ACOX2 Acyl-coenzyme A oxidase, Felis catus

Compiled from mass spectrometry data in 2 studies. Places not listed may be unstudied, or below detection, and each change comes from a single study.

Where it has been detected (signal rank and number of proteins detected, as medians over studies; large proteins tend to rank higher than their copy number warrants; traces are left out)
renal cortex [rank 150 of 2600 (1 study)]
renal medulla [rank 240 of 2400 (1 study)]

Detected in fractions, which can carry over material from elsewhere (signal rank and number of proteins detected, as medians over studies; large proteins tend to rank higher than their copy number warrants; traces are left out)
kidney, amyloid fibril extract [rank 29 of 390 (1 study)]